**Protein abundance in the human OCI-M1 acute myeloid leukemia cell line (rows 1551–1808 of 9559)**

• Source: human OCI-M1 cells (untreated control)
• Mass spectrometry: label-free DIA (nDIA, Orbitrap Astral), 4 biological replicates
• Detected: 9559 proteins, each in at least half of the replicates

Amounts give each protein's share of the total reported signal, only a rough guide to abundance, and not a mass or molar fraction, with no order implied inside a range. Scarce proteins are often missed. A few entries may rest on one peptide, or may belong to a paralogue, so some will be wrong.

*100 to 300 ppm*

| gene | accession | description |
| --- | --- | --- |
| AARS2 | Q5JTZ9 | Alanine--tRNA ligase, mitochondrial |
| ABHD10 | Q9NUJ1 | Palmitoyl-protein thioesterase ABHD10, mitochondrial |
| AK1 | P00568 | Adenylate kinase isoenzyme 1 |
| AKR1B1 | P15121 | Aldo-keto reductase family 1 member B1 |
| ALG5 | Q9Y673 | Dolichyl-phosphate beta-glucosyltransferase |
| AP3B1 | O00203 | AP-3 complex subunit beta-1 |
| ARMC1 | Q9NVT9 | Armadillo repeat-containing protein 1 |
| ATOX1 | O00244 | Copper transport protein ATOX1 |
| ATP13A1 | Q9HD20 | Endoplasmic reticulum transmembrane helix translocase |
| ATXN2L | Q8WWM7 | Ataxin-2-like protein |
| BROX | Q5VW32 | BRO1 domain-containing protein BROX |
| BTK | Q06187 | Tyrosine-protein kinase BTK |
| CASP3 | P42574 | Caspase-3 |
| CBR3 | O75828 | Carbonyl reductase [NADPH] 3 |
| CCDC47 | Q96A33 | PAT complex subunit CCDC47 |
| CCDC6 | Q16204 | Coiled-coil domain-containing protein 6 |
| CD63 | P08962 | CD63 antigen |
| CDC73 | Q6P1J9 | Parafibromin |
| CDKN2A | P42771 | Cyclin-dependent kinase inhibitor 2A |
| CFDP1 | Q9UEE9 | Craniofacial development protein 1 |
| CHCHD3 | Q9NX63 | MICOS complex subunit MIC19 |
| CHD3 | Q12873 | Chromodomain-helicase-DNA-binding protein 3 |
| CIRBP | Q14011 | Cold-inducible RNA-binding protein |
| CLINT1 | Q14677 | Clathrin interactor 1 |
| COA6 | Q5JTJ3 | Cytochrome c oxidase assembly factor 6 homolog |
| CSTF2T | Q9H0L4 | Cleavage stimulation factor subunit 2 tau variant |
| CTNNA1 | P35221 | Catenin alpha-1 |
| CTNND1 | O60716 | Catenin delta-1 |
| CYB5R1 | Q9UHQ9 | NADH-cytochrome b5 reductase 1 |
| DCK | P27707 | Deoxycytidine kinase |
| DUSP23 | Q9BVJ7 | Dual specificity protein phosphatase 23 |
| EIF1AY | O14602 | Eukaryotic translation initiation factor 1A, Y-chromosomal |
| EIF2B3 | Q9NR50 | Translation initiation factor eIF2B subunit gamma |
| ELP3 | Q9H9T3 | Elongator complex protein 3 |
| ENSA | O43768 | Alpha-endosulfine |
| ERAP1 | Q9NZ08 | Endoplasmic reticulum aminopeptidase 1 |
| EXOSC2 | Q13868 | Exosome complex component RRP4 |
| FAM3C | Q92520 | Protein FAM3C |
| FERMT3 | Q86UX7 | Fermitin family homolog 3 |
| FLAD1 | Q8NFF5 | FAD synthase |
| FLII | Q13045 | Protein flightless-1 homolog |
| FLNC | Q14315 | Filamin-C |
| FLOT1 | O75955 | Flotillin-1 |
| GFM1 | Q96RP9 | Elongation factor G, mitochondrial |
| GLB1 | P16278 | Beta-galactosidase |
| GLYR1 | Q49A26 | Cytokine-like nuclear factor N-PAC |
| GMFB | P60983 | Glia maturation factor beta |
| GMPR | P36959 | GMP reductase 1 |
| GNS | P15586 | N-acetylglucosamine-6-sulfatase |
| GRSF1 | Q12849 | G-rich sequence factor 1 |
| GSPT2 | Q8IYD1 | Eukaryotic peptide chain release factor GTP-binding subunit ERF3B |
| GSS | P48637 | Glutathione synthetase |
| GTF2B | Q00403 | Transcription initiation factor IIB |
| HCK | P08631 | Tyrosine-protein kinase HCK |
| HK2 | P52789 | Hexokinase-2 |
| IMP3 | Q9NV31 | U3 small nucleolar ribonucleoprotein protein IMP3 |
| IMPA1 | P29218 | Inositol monophosphatase 1 |
| IRF2BP2 | Q7Z5L9 | Interferon regulatory factor 2-binding protein 2 |
| ISG15 | P05161 | Ubiquitin-like protein ISG15 |
| ITGA2B | P08514 | Integrin alpha-IIb |
| LUC7L3 | O95232 | Luc7-like protein 3 |
| MEMO1 | Q9Y316 | Protein MEMO1 |
| MEPCE | Q7L2J0 | 7SK snRNA methylphosphate capping enzyme |
| METAP1 | P53582 | Methionine aminopeptidase 1 |
| MINPP1 | Q9UNW1 | Multiple inositol polyphosphate phosphatase 1 |
| MRPL37 | Q9BZE1 | Large ribosomal subunit protein mL37 |
| MRPL45 | Q9BRJ2 | Large ribosomal subunit protein mL45 |
| MRPS17 | Q9Y2R5 | Small ribosomal subunit protein uS17m |
| MRPS2 | Q9Y399 | Small ribosomal subunit protein uS2m |
| MRPS28 | Q9Y2Q9 | Small ribosomal subunit protein bS1m |
| MTAP | Q13126 | S-methyl-5'-thioadenosine phosphorylase |
| NAE1 | Q13564 | NEDD8-activating enzyme E1 regulatory subunit |
| NCAPG | Q9BPX3 | Condensin complex subunit 3 |
| NDUFB11 | Q9NX14 | NADH dehydrogenase [ubiquinone] 1 beta subcomplex subunit 11, mitochondrial |
| NDUFB4 | O95168 | NADH dehydrogenase [ubiquinone] 1 beta subcomplex subunit 4 |
| NDUFB9 | Q9Y6M9 | NADH dehydrogenase [ubiquinone] 1 beta subcomplex subunit 9 |
| NDUFS4 | O43181 | NADH dehydrogenase [ubiquinone] iron-sulfur protein 4, mitochondrial |
| NDUFV1 | P49821 | NADH dehydrogenase [ubiquinone] flavoprotein 1, mitochondrial |
| NIBAN2 | Q96TA1 | Protein Niban 2 |
| NLN | Q9BYT8 | Neurolysin, mitochondrial |
| NNT | Q13423 | NAD(P) transhydrogenase, mitochondrial |
| NOC3L | Q8WTT2 | Nucleolar complex protein 3 homolog |
| NPLOC4 | Q8TAT6 | Nuclear protein localization protein 4 homolog |
| NSF | P46459 | Vesicle-fusing ATPase |
| NSUN5 | Q96P11 | 28S rRNA (cytosine-C(5))-methyltransferase |
| NUDT4 | Q9NZJ9 | Diphosphoinositol polyphosphate phosphohydrolase 2 |
| NUP133 | Q8WUM0 | Nuclear pore complex protein Nup133 |
| NUP160 | Q12769 | Nuclear pore complex protein Nup160 |
| NUP43 | Q8NFH3 | Nucleoporin Nup43 |
| OGA | O60502 | Protein O-GlcNAcase |
| OGT | O15294 | UDP-N-acetylglucosamine--peptide N-acetylglucosaminyltransferase 110 kDa subunit |
| P3H2 | Q8IVL5 | Prolyl 3-hydroxylase 2 |
| PAXBP1 | Q9Y5B6 | PAX3- and PAX7-binding protein 1 |
| PBDC1 | Q9BVG4 | Protein PBDC1 |
| PDE12 | Q6L8Q7 | 2',5'-phosphodiesterase 12 |
| PDLIM5 | Q96HC4 | PDZ and LIM domain protein 5 |
| PGLS | O95336 | 6-phosphogluconolactonase |
| PKN1 | Q16512 | Serine/threonine-protein kinase N1 |
| PNPLA8 | Q9NP80 | Calcium-independent phospholipase A2-gamma |
| POLDIP2 | Q9Y2S7 | Polymerase delta-interacting protein 2 |
| POLDIP3 | Q9BY77 | Polymerase delta-interacting protein 3 |
| POLR2L | P62875 | DNA-directed RNA polymerases I, II, and III subunit RPABC5 |
| PPIE | Q9UNP9 | Peptidyl-prolyl cis-trans isomerase E |
| PPP1R14B | Q96C90 | Protein phosphatase 1 regulatory subunit 14B |
| PPP2R5C | Q13362 | Serine/threonine-protein phosphatase 2A 56 kDa regulatory subunit gamma isoform |
| PPP3CB | P16298 | Serine/threonine-protein phosphatase 2B catalytic subunit beta isoform |
| PTBP3 | O95758 | Polypyrimidine tract-binding protein 3 |
| PYCARD | Q9ULZ3 | Apoptosis-associated speck-like protein containing a CARD |
| RAB3D | O95716 | Ras-related protein Rab-3D |
| RAE1 | P78406 | mRNA export factor RAE1 |
| RANBP6 | O60518 | Ran-binding protein 6 |
| RBM25 | P49756 | RNA-binding protein 25 |
| RBM4B | Q9BQ04 | RNA-binding protein 4B |
| RDH11 | Q8TC12 | Retinol dehydrogenase 11 |
| RFC5 | P40937 | Replication factor C subunit 5 |
| RHOT2 | Q8IXI1 | Mitochondrial Rho GTPase 2 |
| RPP30 | P78346 | Ribonuclease P protein subunit p30 |
| SAFB | Q15424 | Scaffold attachment factor B1 |
| SAP18 | O00422 | Histone deacetylase complex subunit SAP18 |
| SART3 | Q15020 | Spliceosome associated factor 3, U4/U6 recycling protein |
| SERPINB1 | P30740 | Leukocyte elastase inhibitor |
| SGTA | O43765 | Small glutamine-rich tetratricopeptide repeat-containing protein alpha |
| SLC4A7 | Q9Y6M7 | Sodium bicarbonate cotransporter 3 |
| SNAP29 | O95721 | Synaptosomal-associated protein 29 |
| SNW1 | Q13573 | SNW domain-containing protein 1 |
| SNX5 | Q9Y5X3 | Sorting nexin-5 |
| SON | P18583 | Protein SON |
| SPART | Q8N0X7 | Spartin |
| STAU1 | O95793 | Double-stranded RNA-binding protein Staufen homolog 1 |
| STX7 | O15400 | Syntaxin-7 |
| TIMP3 | P35625 | Metalloproteinase inhibitor 3 |
| TM9SF2 | Q99805 | Transmembrane 9 superfamily member 2 |
| TMED2 | Q15363 | Transmembrane emp24 domain-containing protein 2 |
| TNKS1BP1 | Q9C0C2 | 182 kDa tankyrase-1-binding protein |
| TRMT112 | Q9UI30 | Multifunctional methyltransferase subunit TRM112-like protein |
| TXLNA | P40222 | Alpha-taxilin |
| UBE2C | O00762 | Ubiquitin-conjugating enzyme E2 C |
| UBE2T | Q9NPD8 | Ubiquitin-conjugating enzyme E2 T |
| UBE2V2 | Q15819 | Ubiquitin-conjugating enzyme E2 variant 2 |
| UCK2 | Q9BZX2 | Uridine-cytidine kinase 2 |
| UFC1 | Q9Y3C8 | Ubiquitin-fold modifier-conjugating enzyme 1 |
| UTP14A | Q9BVJ6 | U3 small nucleolar RNA-associated protein 14 homolog A |
| VAMP8 | Q9BV40 | Vesicle-associated membrane protein 8 |
| WASHC5 | Q12768 | WASH complex subunit 5 |
| WBP11 | Q9Y2W2 | WW domain-binding protein 11 |
| WDR75 | Q8IWA0 | WD repeat-containing protein 75 |
| XPO7 | Q9UIA9 | Exportin-7 |
| YTHDF2 | Q9Y5A9 | YTH domain-containing family protein 2 |
| ZCCHC3 | Q9NUD5 | Zinc finger CCHC domain-containing protein 3 |

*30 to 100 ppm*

| gene name | accession | protein name |
| --- | --- | --- |
| AARSD1 | Q9BTE6 | Alanyl-tRNA editing protein Aarsd1 |
| ABCF2 | Q9UG63 | ATP-binding cassette sub-family F member 2 |
| ABHD14B | Q96IU4 | Putative protein-lysine deacylase ABHD14B |
| ARMC6 | Q6NXE6 | Armadillo repeat-containing protein 6 |
| ATAD3B | Q5T9A4 | ATPase family AAA domain-containing protein 3B |
| ATP1A2 | P50993 | Sodium/potassium-transporting ATPase subunit alpha-2 |
| ATP6V0D1 | P61421 | V-type proton ATPase subunit d 1 |
| ATP6V1C1 | P21283 | V-type proton ATPase subunit C 1 |
| ATP6V1E1 | P36543 | V-type proton ATPase subunit E 1 |
| BCAS2 | O75934 | Pre-mRNA-splicing factor SPF27 |
| BMS1 | Q14692 | Ribosome biogenesis protein BMS1 homolog |
| CBS | P35520 | Cystathionine beta-synthase |
| CBX5 | P45973 | Chromobox protein homolog 5 |
| CEP112 | Q8N8E3 | Centrosomal protein of 112 kDa |
| CHRAC1 | Q9NRG0 | Chromatin accessibility complex protein 1 |
| CIAO1 | O76071 | Probable cytosolic iron-sulfur protein assembly protein CIAO1 |
| CLUH | O75153 | Clustered mitochondria protein homolog |
| CNP | P09543 | 2',3'-cyclic-nucleotide 3'-phosphodiesterase |
| COPS2 | P61201 | COP9 signalosome complex subunit 2 |
| CSTF3 | Q12996 | Cleavage stimulation factor subunit 3 |
| CUL3 | Q13618 | Cullin-3 |
| CYRIA | Q9H0Q0 | CYFIP-related Rac1 interactor A |
| DCTD | P32321 | Deoxycytidylate deaminase |
| DDX10 | Q13206 | Probable ATP-dependent RNA helicase DDX10 |
| DDX52 | Q9Y2R4 | Probable ATP-dependent RNA helicase DDX52 |
| DDX60 | Q8IY21 | Probable ATP-dependent RNA helicase DDX60 |
| DFFA | O00273 | DNA fragmentation factor subunit alpha |
| DHRS7 | Q9Y394 | Dehydrogenase/reductase SDR family member 7 |
| EBP | Q15125 | 3-beta-hydroxysteroid-Delta(8),Delta(7)-isomerase |
| EIF4G3 | O43432 | Eukaryotic translation initiation factor 4 gamma 3 |
| EPB41L2 | O43491 | Band 4.1-like protein 2 |
| ERLIN2 | O94905 | Erlin-2 |
| EXOSC10 | Q01780 | Exosome complex component 10 |
| EXOSC7 | Q15024 | Exosome complex component RRP42 |
| FDXR | P22570 | NADPH:adrenodoxin oxidoreductase, mitochondrial |
| FXR1 | P51114 | RNA-binding protein FXR1 |
| GAPVD1 | Q14C86 | GTPase-activating protein and VPS9 domain-containing protein 1 |
| GNAQ | P50148 | Guanine nucleotide-binding protein G(q) subunit alpha |
| GTF2F2 | P13984 | General transcription factor IIF subunit 2 |
| HCLS1 | P14317 | Hematopoietic lineage cell-specific protein |
| HEXB | P07686 | Beta-hexosaminidase subunit beta |
| HLA-DPB1 | P04440 | HLA class II histocompatibility antigen, DP beta 1 chain |
| HMOX2 | P30519 | Heme oxygenase 2 |
| HSD17B11 | Q8NBQ5 | Estradiol 17-beta-dehydrogenase 11 |
| HSPA4L | O95757 | Heat shock 70 kDa protein 4L |
| HUWE1 | Q7Z6Z7 | E3 ubiquitin-protein ligase HUWE1 |
| IFI35 | P80217 | Interferon-induced 35 kDa protein |
| IK | Q13123 | Protein Red |
| LSM1 | O15116 | U6 snRNA-associated Sm-like protein LSm1 |
| MANF | P55145 | Mesencephalic astrocyte-derived neurotrophic factor |
| MAPK14 | Q16539 | Mitogen-activated protein kinase 14 |
| MESD | Q14696 | LRP chaperone MESD |
| MRPL1 | Q9BYD6 | Large ribosomal subunit protein uL1m |
| MRPL24 | Q96A35 | Large ribosomal subunit protein uL24m |
| MRPL9 | Q9BYD2 | Large ribosomal subunit protein bL9m |
| MVP | Q14764 | Major vault protein |
| NAPRT | Q6XQN6 | Nicotinate phosphoribosyltransferase |
| NARS2 | Q96I59 | Asparaginyl-tRNA synthetase |
| NCAPH | Q15003 | Condensin complex subunit 2 |
| NCK1 | P16333 | SH2/SH3 adapter protein NCK1 |
| NIP7 | Q9Y221 | 60S ribosome subunit biogenesis protein NIP7 homolog |
| NOC4L | Q9BVI4 | Nucleolar complex protein 4 homolog |
| NOL11 | Q9H8H0 | Nucleolar protein 11 |
| NOL9 | Q5SY16 | Polynucleotide 5'-hydroxyl-kinase NOL9 |
| NUFIP2 | Q7Z417 | FMR1-interacting protein NUFIP2 |
| OSBP | P22059 | Oxysterol-binding protein 1 |
| PAK1 | Q13153 | Serine/threonine-protein kinase PAK 1 |
| PHGDH | O43175 | D-3-phosphoglycerate dehydrogenase |
| PITRM1 | Q5JRX3 | Presequence protease, mitochondrial |
| PLBD2 | Q8NHP8 | Putative phospholipase B-like 2 |
| PMVK | Q15126 | Phosphomevalonate kinase |
| PQBP1 | O60828 | Polyglutamine-binding protein 1 |
| PREP | P48147 | Prolyl endopeptidase |
| PRPF31 | Q8WWY3 | U4/U6 small nuclear ribonucleoprotein Prp31 |
| PSMD10 | O75832 | 26S proteasome non-ATPase regulatory subunit 10 |
| PTPN11 | Q06124 | Tyrosine-protein phosphatase non-receptor type 11 |
| RAB6A | P20340 | Ras-related protein Rab-6A |
| RAD50 | Q92878 | DNA repair protein RAD50 |
| RGPD4 | Q7Z3J3 | RanBP2-like and GRIP domain-containing protein 4 |
| RGPD8 | O14715 | RANBP2-like and GRIP domain-containing protein 8 |
| RHEB | Q15382 | GTP-binding protein Rheb |
| RRBP1 | Q9P2E9 | Ribosome-binding protein 1 |
| RRP1B | Q14684 | Ribosomal RNA processing protein 1 homolog B |
| RWDD4 | Q6NW29 | RWD domain-containing protein 4 |
| SEC23A | Q15436 | Protein transport protein Sec23A |
| SEC63 | Q9UGP8 | Translocation protein SEC63 homolog |
| SELENOI | Q9C0D9 | Ethanolaminephosphotransferase 1 |
| SH3GLB1 | Q9Y371 | Endophilin-B1 |
| SLC16A1 | P53985 | Monocarboxylate transporter 1 |
| SLC25A22 | Q9H936 | Mitochondrial glutamate carrier 1 |
| SMCHD1 | A6NHR9 | Structural maintenance of chromosomes flexible hinge domain-containing protein 1 |
| SNRPB2 | P08579 | U2 small nuclear ribonucleoprotein B'' |
| SPN | P16150 | Leukosialin |
| SUPT4H1 | P63272 | Transcription elongation factor SPT4 |
| TESC | Q96BS2 | Calcineurin B homologous protein 3 |
| THUMPD1 | Q9NXG2 | THUMP domain-containing protein 1 |
| TMOD3 | Q9NYL9 | Tropomodulin-3 |
| TMX3 | Q96JJ7 | Protein disulfide-isomerase TMX3 |
| TRA2A | Q13595 | Transformer-2 protein homolog alpha |
| UBA3 | Q8TBC4 | NEDD8-activating enzyme E1 catalytic subunit |
| UBA5 | Q9GZZ9 | Ubiquitin-like modifier-activating enzyme 5 |
| UBE2D3 | P61077 | Ubiquitin-conjugating enzyme E2 D3 |
| VKORC1L1 | Q8N0U8 | Vitamin K epoxide reductase complex subunit 1-like protein 1 |
| VPS25 | Q9BRG1 | Vacuolar protein-sorting-associated protein 25 |
| VPS29 | Q9UBQ0 | Vacuolar protein sorting-associated protein 29 |
| WAS | P42768 | Actin nucleation-promoting factor WAS |
| XRCC1 | P18887 | DNA repair protein XRCC1 |
| ZC3H15 | Q8WU90 | Zinc finger CCCH domain-containing protein 15 |
| ZMPSTE24 | O75844 | CAAX prenyl protease 1 homolog |